**chic, Profilin, Drosophila melanogaster [P25843]**

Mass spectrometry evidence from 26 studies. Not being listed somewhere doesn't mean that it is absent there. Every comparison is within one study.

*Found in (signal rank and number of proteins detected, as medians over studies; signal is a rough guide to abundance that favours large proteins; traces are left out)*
- preblastoderm embryo extract | no. 120 of 2500 (1 study)
- S2 cells | no. 92 of 1400 (1 study)
- testis | no. 220 of 5700 (1 study)
- S2 cells (Drosophila melanogaster with Cricket paralysis virus) | no. 88 of 750 (2 studies, 81 to 96)
- embryo | no. 150 of 1600 (1 study)
- head | no. 330 of 4600 (4 studies, 260 to 440)
- whole body | no. 450 of 4900 (2 studies, 400 to 500)
- flight muscle | no. 410 of 2200 (1 study)
- prepupa | no. 1100 of 6900 (1 study)
- female reproductive tract | no. 570 of 1700 (1 study)
- male accessory gland | no. 580 of 1500 (1 study)
- S2R+ cells | no. 1000 of 4200 (1 study)
- midgut | no. 600 of 1400 (3 studies, 270 to 650)

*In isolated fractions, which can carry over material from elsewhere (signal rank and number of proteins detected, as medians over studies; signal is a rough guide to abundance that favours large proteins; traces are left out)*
- L2-4 cells, cytoplasm | no. 74 of 3300 (1 study)
- L2-4 cells, membranes | no. 130 of 3900 (1 study)
- ovarian somatic cells, chromatin | no. 55 of 690 (1 study)
- L2-4 cells, soluble nuclear extract | no. 160 of 3800 (1 study)
- brain, mitochondria | no. 140 of 2000 (1 study)
- L2-4 cells, chromatin | no. 200 of 3400 (1 study)
- Kc167 cells, nucleus | no. 510 of 3600 (1 study)
- embryo, nuclear matrix | no. 330 of 1300 (1 study)

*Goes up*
- dissected guts of adult female Drosophila melanogaster | P. entomophila infection (16 h) vs uninfected | 2.5x (n=5)
- indirect flight muscles of adult Drosophila melanogaster | salm knockdown vs wild type | 4.1x (n=2)

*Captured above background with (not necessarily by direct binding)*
- immunoprecipitates from synaptosome preparations of adult Drosophila melanogaster heads | anti-BRP immunoprecipitation vs IgG control | 6.8x (n=4)
- anti-Myc immunoprecipitates from Drosophila melanogaster S2 cells | Myc::Ecd wild-type pull-down vs mock | 2.1x (n=4)
- anti-Myc immunoprecipitates from Drosophila melanogaster S2 cells | Myc::Ecd del34 pull-down vs mock | 2.6x (n=4)

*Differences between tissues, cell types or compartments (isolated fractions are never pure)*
- Drosophila melanogaster | jump muscle vs flight muscle | 2.2x higher (n=2)